== Hordeum vulgare M0WRA3 Adenylosuccinate lyase ==

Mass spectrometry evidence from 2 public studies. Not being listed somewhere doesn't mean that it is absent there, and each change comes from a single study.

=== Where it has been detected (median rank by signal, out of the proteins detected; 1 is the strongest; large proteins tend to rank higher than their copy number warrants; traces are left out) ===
  shoot [rank 730 of 1800 (1 study)]
  root [rank 770 of 1900 (1 study)]
  root tip [rank 2300 of 3900 (1 study)]